Sus scrofa Ras-related protein Rab (RAB29)

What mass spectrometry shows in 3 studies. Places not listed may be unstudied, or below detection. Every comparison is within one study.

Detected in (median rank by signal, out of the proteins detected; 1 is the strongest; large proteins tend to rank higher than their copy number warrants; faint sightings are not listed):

• pancreas  no. 3000 of 6900 (1 study)
• stomach pylorus  no. 2100 of 3000 (1 study)
• pancreatic ductal organoids  no. 5400 of 8300 (1 study)